HTR2C 5-hydroxytryptamine receptor 2C in Homo sapiens [P28335]

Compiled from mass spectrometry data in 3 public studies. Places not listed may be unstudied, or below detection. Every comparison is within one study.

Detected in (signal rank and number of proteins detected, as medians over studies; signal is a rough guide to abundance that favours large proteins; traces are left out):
brain organoids (Homo sapiens with Oropouche virus): no. 1200 of 5200 (1 study)
HUVEC: no. 3900 of 6500 (1 study)
cerebral organoids: no. 4700 of 7800 (1 study)